Bos taurus CPOX – Coproporphyrinogen oxidase

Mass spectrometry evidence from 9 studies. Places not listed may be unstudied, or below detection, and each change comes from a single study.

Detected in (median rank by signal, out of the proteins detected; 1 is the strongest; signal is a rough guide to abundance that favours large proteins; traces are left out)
• granulosa cells; rank 380 of 4100 (1 study)
• rumen epithelium; rank 820 of 3000 (1 study)
• embryo; rank 680 of 1700 (1 study)
• kidney; rank 1400 of 5200 (1 study)
• 4-6 cell embryo; rank 800 of 1600 (1 study)
• arcuate nucleus; rank 1800 of 4300 (1 study)
• submandibular gland; rank 1600 of 3100 (1 study)
• anterior pituitary; rank 1800 of 3800 (1 study)

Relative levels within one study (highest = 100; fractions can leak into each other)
• oviduct decellularized extracellular matrix 100, endometrium decellularized extracellular matrix 64, ovarian medulla decellularized extracellular matrix 51, ovarian cortex decellularized extracellular matrix 44